**Homo sapiens SLC7A6OS, Probable RNA polymerase II nuclear localization protein SLC7A6OS**

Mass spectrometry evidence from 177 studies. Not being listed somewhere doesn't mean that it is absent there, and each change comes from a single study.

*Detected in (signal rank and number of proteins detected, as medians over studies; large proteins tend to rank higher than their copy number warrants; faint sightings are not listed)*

- peripheral blood AML blasts | rank 1800 of 5500 (1 study)
- melanoma cells | rank 2400 of 7400 (1 study)
- peripheral blood leukemia cells | rank 2600 of 5600 (3 studies, 2600 to 3300)
- CHME3 cells | rank 2200 of 3800 (1 study)
- KM12C cells | rank 3000 of 6800 (1 study)
- SW620 cells | rank 3100 of 6800 (3 studies, 2100 to 4300)
- KM12SM cells | rank 3100 of 6700 (1 study)
- HFFF2 cells (Homo sapiens with Human betaherpesvirus 5) | rank 3200 of 6800 (1 study)
- K029A cells | rank 3200 of 6600 (1 study)
- cultured breast cell line | rank 3500 of 6900 (1 study)
- UM-UC-3 cells | rank 3000 of 5200 (1 study)
- SK-MEL-147 cells | rank 3800 of 8000 (1 study)
- THP-1 macrophages | rank 3200 of 5500 (1 study)
- cerebral organoids | rank 3400 of 6100 (1 study)
- sperm | rank 3100 of 5000 (1 study)
- BLM cells | rank 3900 of 7700 (1 study)
- SK-MEL-2 cells | rank 3600 of 6600 (1 study)
- MEL202 R625G-DEG cells | rank 4000 of 7900 (1 study)
- NCI-H2030 cells | rank 4000 of 7900 (1 study)
- T-REx-293 cells | rank 4300 of 8900 (1 study)
- HaCaT cells (Homo sapiens with Human alphaherpesvirus 1) | rank 3700 of 6600 (1 study)
- Ramos cells | rank 3500 of 5700 (2 studies, 2500 to 4400)
- mesenchymal stem cells | rank 3600 of 6300 (1 study)
- NCI-H1975 cells | rank 4100 of 7900 (1 study)
- H460 cells | rank 3700 of 6500 (1 study)
- colon organoids | rank 3900 of 6800 (1 study)
- K562 cells | rank 3800 of 6600 (8 studies, middle half 3200 to 4100)
- umbilical vein endothelial cells | rank 3900 of 6700 (1 study)
- LPS141 cells | rank 4300 of 8200 (1 study)
- HFFF2 cells | rank 3900 of 6700 (1 study)
- lymphoma cell lines | rank 4700 of 9100 (1 study)
- A431 cells | rank 4400 of 7900 (1 study)
- SW480 cells | rank 4500 of 8200 (4 studies, 2900 to 5100)
- MM.1S cells | rank 4100 of 7000 (3 studies, 3200 to 4400)
- A375 cells | rank 4300 of 7400 (2 studies, 2900 to 5700)
- Huh7 cells | rank 4700 of 9000 (4 studies, 4300 to 5200)
- Caco-2 cells (Homo sapiens with Severe acute respiratory syndrome coronavirus 2) | rank 4300 of 7400 (1 study)
- MDA-MB-231 cells | rank 4400 of 7700 (5 studies, 3000 to 5500)
- U937 cells | rank 4100 of 6800 (2 studies, 4000 to 4200)
- HEK293T cells | rank 4400 of 7600 (11 studies, middle half 2800 to 5700)
- HepG2 cells | rank 4300 of 7200 (4 studies, 3200 to 5000)
- Jurkat cells | rank 4300 of 7100 (4 studies, 4100 to 4500)
- trophectoderm-like cells | rank 4800 of 8600 (1 study)
- AML cells | rank 4200 of 6600 (1 study)
- PC-3 cells | rank 4500 of 7600 (3 studies, 170 to 5200)
- Caco-2 cells | rank 4300 of 7100 (2 studies)
- MIA PaCa-2 cells | rank 4800 of 8600 (1 study)
- EBC-1 cells | rank 4300 of 7100 (1 study)
- MFM223 and MDA-MB-231 cells | rank 4400 of 6900 (1 study)
- HEK293 cells | rank 4400 of 7100 (9 studies, middle half 3000 to 4600)
- MOLT-4 cells | rank 4200 of 6100 (1 study)
- HUVEC-CS cells | rank 4100 of 5900 (1 study)
- HaCaT cells | rank 4400 of 6600 (1 study)
- CD8+ CAR-T cells | rank 4300 of 6400 (1 study)
- OVCAR-8 cells | rank 4200 of 6000 (1 study)
- RKO cells | rank 4600 of 7300 (1 study)
- H1299 cells | rank 4700 of 7300 (3 studies, 2700 to 5100)
- LM2 cells | rank 4700 of 7400 (1 study)
- embryonic stem cells | rank 5000 of 8100 (2 studies, 3800 to 6200)
- U2OS cells | rank 4800 of 7500 (2 studies, 4500 to 5100)
- LX-2 cells | rank 4800 of 7300 (2 studies, 4700 to 4800)
- U1 cells (Homo sapiens with Human immunodeficiency virus 1) | rank 4500 of 6400 (1 study)
- A549 cells | rank 4900 of 7700 (4 studies, 3300 to 5300)
- LP-1 cells | rank 5100 of 8100 (1 study)
- OV81.2 cells | rank 4800 of 7200 (1 study)
- iPSC-derived midbrain progenitor cells | rank 4600 of 6700 (1 study)
- HAP1 cells | rank 4800 of 7300 (6 studies, 4200 to 5200)
- OPM-2 cells | rank 5100 of 8100 (1 study)
- iPSC-derived retinal pigment epithelium | rank 5000 of 7600 (1 study)
- Flp-In 293 cells | rank 5000 of 7700 (1 study)
- GSC456 glioblastoma stem cells | rank 4800 of 7000 (1 study)
- HEK293 Flp-In cells | rank 5300 of 8400 (1 study)
- RC-K8 cells | rank 5100 of 7800 (1 study)
- HFFF-TERT fibroblasts (Homo sapiens with Human betaherpesvirus 5) | rank 5100 of 7800 (1 study)
- THP-1 cells | rank 4900 of 7100 (1 study)
- embryoid bodies | rank 5500 of 8900 (1 study)
- PANC-1 cells | rank 5200 of 8200 (2 studies, 5200 to 5300)
- MCF-7 cells | rank 5100 of 7800 (5 studies, 4300 to 6000)
- foreskin fibroblasts | rank 5500 of 8800 (1 study)
- Calu-3 cells (Homo sapiens with Severe acute respiratory syndrome coronavirus 2) | rank 5000 of 7400 (1 study)
- MD55A3 cells | rank 5100 of 7700 (1 study)
- BT-20 cells | rank 5300 of 8100 (1 study)
- induced pluripotent stem cells | rank 5300 of 8000 (6 studies, 4500 to 6700)
- SUM159PT cells | rank 5000 of 7200 (1 study)
- HCT116 cells | rank 5200 of 7800 (5 studies, 2700 to 6200)
- SH-SY5Y cells | rank 5400 of 8200 (2 studies, 4400 to 6300)
- LS1034 cells | rank 5300 of 7900 (1 study)
- SK-N-BE(2) cells | rank 5200 of 7600 (1 study)
- Flp-In T-REx 293 cells | rank 5500 of 8300 (1 study)
- OCI-Ly1 cells | rank 5400 of 7900 (1 study)
- hTERT RPE-1 cells | rank 5400 of 7800 (2 studies, 4900 to 5900)
- iPSC-derived cardiomyocytes | rank 6500 of 11000 (1 study)
- LS180 cells | rank 6700 of 11000 (1 study)
- MDA-MB-468 cells | rank 6800 of 11000 (1 study)
- SNU-C5 cells (Homo sapiens with Escherichia coli) | rank 6200 of 9100 (1 study)
- iPSC-derived macrophages | rank 6300 of 9100 (1 study)
- SK-MEL-28 cells | rank 7000 of 11000 (1 study)

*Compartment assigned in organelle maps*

- cytosol, including cytoskeleton | HCC827 cells
- cytosol | HEK293 cells

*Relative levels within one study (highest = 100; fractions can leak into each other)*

- haematopoietic and lymphoid cancer cell lines 100, urinary tract cancer cells 63, pleura cancer cell lines 63, autonomic ganglia cancer cell lines 61, down to thyroid cancer cells 31
- HCC1937 cells 100, MDA-MB-231 cells 68, MDA-MB-468 cells 63, BT-549 cells 61, down to SUM185PE cells 51
- SK-MEL-1 cells 100, SK-MEL-3 cells 52, SH-4 cells 27, G-361 cells 26, down to A375 cells 23
- fractions of neural stem cells: cytosol 100, whole 87, nucleus 36
- fractions of HEK293T cells: REEP5-positive ER membrane vesicles 100, whole 42, microsomes 24

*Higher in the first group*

- triciribine (6 h) vs DMSO (6 h) [human ALL-SIL T-cell acute lymphoblastic leukemia cells]: 1.6-fold (n=4)
- SARS-CoV-2 infection (24 h) vs mock [human Calu-3 cells]: 1.4-fold (n=3)
- covalent PIN1 inhibitor CL41 vs DMSO [cultured human cells]: 1.3-fold (n=2)
- BRG1 knockout after 8 months vs early time point [human HCT116 colorectal cancer cells]: 1.5-fold (n=2)
- auxin-induced UPF1 depletion (12 h) vs DMSO [human HCT116 cells with auxin-inducible degron-tagged UPF1]: 2.2-fold (n=3)
- auxin-induced UPF1 depletion (15 h) vs DMSO [human HCT116 cells with auxin-inducible degron-tagged UPF1]: 2.7-fold (n=5)
- auxin-induced UPF1 depletion (18 h) vs DMSO [human HCT116 cells with auxin-inducible degron-tagged UPF1]: 3.2-fold (n=5)
- auxin-induced UPF1 depletion (24 h) vs DMSO [human HCT116 cells with auxin-inducible degron-tagged UPF1]: 4.2-fold (n=4)
- HBO1 overexpression vs empty vector [human HEK293T cells]: quantified only in HBO1 overexpression (n=3)
- chronic heat stress 39 °C for 1 day vs 37 °C, wild type [human HEK293T cells]: 1.7-fold (n=3)
- NDUFB10 knockout vs wild type [human HEK293T cells]: 1.7-fold (n=3)
- elesclomol with CuCl2 vs vehicle (DMSO) [human HT-1080 fibrosarcoma cells]: 1.6-fold (n=3)
- pitavastatin plus GGPP vs pitavastatin alone, in BRAF-inhibitor resistant cells [human K029A melanoma cells]: 1.3-fold (n=3)
- long-term estrogen-deprived (LTED) vs parental, both serum-starved and unstimulated [human MCF7 breast cancer cells]: 1.7-fold (n=3)
- tamoxifen-resistant (TAMR) vs parental, both serum-starved and unstimulated [human MCF7 breast cancer cells]: 1.5-fold (n=3)
- 48 h after enzymatic dissociation vs undissociated monolayer [human induced pluripotent stem cell-derived retinal pigment epithelium monolayers]: 1.4-fold (n=3)
- SW620 vs SW480 cells [human SW620 colorectal adenocarcinoma cells vs human SW480 colorectal adenocarcinoma cells]: 1.6-fold (n=3)
- EL133 vs DMSO [human U2OS cells]: 2.1-fold (n=4)
- EL133 vs Bardoxolone [human U2OS cells]: 1.6-fold (n=4)

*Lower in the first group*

- osteogenic induction for 14 days vs growth medium (day 0), mock control cells [human ASC/TERT1 adipose-derived mesenchymal stem cells carrying an empty vector]: 2.3-fold (n=3)
- prototypic OROV BeAn infection vs mock [brain organoids derived from human induced pluripotent stem cells]: 1.9-fold (n=3)
- COX6B1 knockout vs wild type [human HEK293 cells]: 1.5-fold (n=3)
- ATP5F1B knockout vs wild type [human HEK293 cells]: 1.8-fold (n=3)
- FOXRED1 knockout vs wild type [human HEK293T cells]: 1.8-fold (n=3)
- venetoclax-azacitidine resistant subline vs parental [human HL-60 acute myeloid leukemia cells]: 2.1-fold (n=4)
- narciclasine (24 h) vs DMSO [human HMC3 microglial cells]: 1.8-fold (n=3)
- induced hepatocytes vs iPSCs, both control [induced hepatocytes differentiated from human iPSCs in culture vs human induced pluripotent stem cells]: quantified only in iPSC control (n=5)
- day 1 vs day 0 of neuronal differentiation [H9 human embryonic stem cells differentiating into induced neurons by NGN2 induction]: 1.4-fold (n=2)
- day 2 vs day 0 of neuronal differentiation [H9 human embryonic stem cells differentiating into induced neurons by NGN2 induction]: 1.5-fold (n=2)
- day 6 vs day 0 of neuronal differentiation [H9 human embryonic stem cells differentiating into induced neurons by NGN2 induction]: 1.8-fold (n=2)
- day 10 vs day 0 of neuronal differentiation [H9 human embryonic stem cells differentiating into induced neurons by NGN2 induction]: 1.5-fold (n=2)
- day 12 vs day 0 of neuronal differentiation [H9 human embryonic stem cells differentiating into induced neurons by NGN2 induction]: 2-fold (n=2)
- day 7 of neuronal induction vs undifferentiated iPSCs [human iPSC-derived cells carrying doxycycline-inducible NGN2, cultured feeder-free]: 2.3-fold (n=3)
- day 3 of neuronal differentiation vs undifferentiated iPSCs [human KOLF2.1J iPSCs differentiated into neurons in culture]: 2.1-fold (n=5)
- day 10 of neuronal differentiation vs undifferentiated iPSCs [human KOLF2.1J iPSCs differentiated into neurons in culture]: quantified only in day 0 (n=5)
- day 21 of neuronal differentiation vs undifferentiated iPSCs [human KOLF2.1J iPSCs differentiated into neurons in culture]: quantified only in day 0 (n=5)
- day 28 of neuronal differentiation vs undifferentiated iPSCs [human KOLF2.1J iPSCs differentiated into neurons in culture]: quantified only in day 0 (n=5)
- day 7 of differentiation vs day 0 iPSCs [human Ff-I01 iPSCs differentiated into hepatocyte-like cells in 2D culture]: 1.3-fold (n=3)
- day 9 of differentiation vs day 0 iPSCs [human Ff-I01 iPSCs differentiated into hepatocyte-like cells in 2D culture]: 1.5-fold (n=3)
- day 11 of differentiation vs day 0 iPSCs [human Ff-I01 iPSCs differentiated into hepatocyte-like cells in 2D culture]: 2.1-fold (n=3)
- day 13 of differentiation vs day 0 iPSCs [human Ff-I01 iPSCs differentiated into hepatocyte-like cells in 2D culture]: 2.6-fold (n=3); this study has 2 more such comparisons
- compound T (48 h) vs DMSO [human LNCaP cells]: 1.5-fold (n=3)
- palbociclib (7 days) vs DMSO, in serum-containing medium [human MDA-MB-231 breast cancer cells]: 1.5-fold (n=2)
- JPH203 vs untreated [human MIA PaCa-2 pancreatic cancer cells]: 1.5-fold (n=3)
- 500 nM brequinar (7 days) vs DMSO [human PaTu-8902 pancreatic cancer cells]: 1.4-fold (n=3)
- 5 uM brequinar (7 days) vs DMSO [human PaTu-8902 pancreatic cancer cells]: 1.6-fold (n=3)
- 2% DMSO vs N2B27 medium without DMSO [human naive pluripotent stem cells differentiated in 2D culture toward trophectoderm]: 1.7-fold
- TBXT-inhibiting DARPin D4 vs control DARPin E3_5, both with non-targeting sgRNA [human UM-Chor1 chordoma cells expressing Cas9]: 2.2-fold (n=3)
- TBXT-inhibiting DARPin D4 vs control DARPin E3_5, both with IGFBP3 knockout [human UM-Chor1 chordoma cells expressing Cas9]: 1.8-fold (n=3)

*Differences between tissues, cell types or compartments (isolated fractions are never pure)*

- nucleus vs cytosol, resting cells [Homo sapiens CD4+ T cells]: 2.8-fold lower (n=3)
- membrane/organelle fraction vs cytosol, resting cells [Homo sapiens CD4+ T cells]: 3-fold lower (n=3)
- nucleus vs whole cell input [human neural stem cells]: 2.3-fold lower (n=4)
- nucleus vs cytosol [human neural stem cells]: 2.7-fold lower (n=4)

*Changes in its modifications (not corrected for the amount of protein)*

- S16 phosphorylation (Q96CW6): 30 min anti-IgM stimulation vs unstimulated, both with DMSO solvent [human BL-2 Burkitt lymphoma cells]: 1.4-fold higher (n=2)
- S16 phosphorylation (Q96CW6): cisplatin for 24 h vs untreated, V5-CT45 cells [human OVCAR5 ovarian cancer cells]: 2.6-fold lower (n=4)
- S168 phosphorylation (Q96CW6): 10% serum (10 min) vs untreated [human cardiac myocytes (HCM) in culture]: 1.8-fold lower (n=4)
- S168 phosphorylation (Q96CW6): MRTX1257 (24 h) vs DMSO [human MIA PaCa-2 pancreatic cancer cells]: 1.5-fold higher (n=4)
- S168 phosphorylation (Q96CW6): 10% serum (10 min) vs untreated [human ML-1 cells]: 1.8-fold lower (n=4)
- S258 and/or S259 phosphorylation (Q96CW6): 10 µM ALGERNON (72 h) vs untreated [human U251 glioblastoma cells]: 1.6-fold lower (n=4)
- S259 phosphorylation (Q96CW6): bFGF (50 ng/ml, 5 min) vs PBS, both with DMSO pretreatment [human D425 medulloblastoma cells]: 1.3-fold higher (n=3)
- S259 phosphorylation (Q96CW6): bFGF (50 ng/ml, 5 min) vs PBS, both with Prostetin pretreatment [human D425 medulloblastoma cells]: 1.3-fold higher (n=3)
- S273 phosphorylation (Q96CW6): cisplatin for 24 h vs untreated, V5-CT45 cells [human OVCAR5 ovarian cancer cells]: quantified only in CT45 cisplatin 24h (n=4)
- S302 phosphorylation (Q96CW6): overnight delay vs direct processing, both snap-frozen [mononuclear cells from acute myeloid leukemia patient blood, snap-frozen]: 2.4-fold lower (n=2)
- S302 phosphorylation (Q96CW6): DYRK1B-SFB overexpression (doxycycline, 36 h) vs DYRK1B control line [human RPE1 epithelial cells]: 1.4-fold higher (n=2)
- S302 and/or S308 phosphorylation (Q96CW6): USP7 inhibitor (4 h) vs untreated [human retinal pigment epithelial cells]: 1.5-fold higher (n=2)
- S308 phosphorylation (Q96CW6): cisplatin for 24 h vs untreated, V5 control cells [human OVCAR5 ovarian cancer cells]: 2.2-fold lower (n=4)
- S308 phosphorylation (Q96CW6): cisplatin for 24 h vs untreated, V5-CT45 cells [human OVCAR5 ovarian cancer cells]: 3.1-fold lower (n=4)
- S308 phosphorylation (Q96CW6): 2 µM rosiglitazone vs solvent control [differentiated human SGBS adipocytes at day 12]: 1.6-fold higher (n=4)
- S308 phosphorylation (Q96CW6): differentiated adipocytes (solvent) vs preadipocytes [differentiated human SGBS adipocytes at day 12 vs human SGBS preadipocytes]: 2.3-fold lower (n=4)
- S82 phosphorylation (Q96CW6): 30 min anti-IgM stimulation vs unstimulated, both with DMSO solvent [human BL-2 Burkitt lymphoma cells]: 2.3-fold higher (n=2)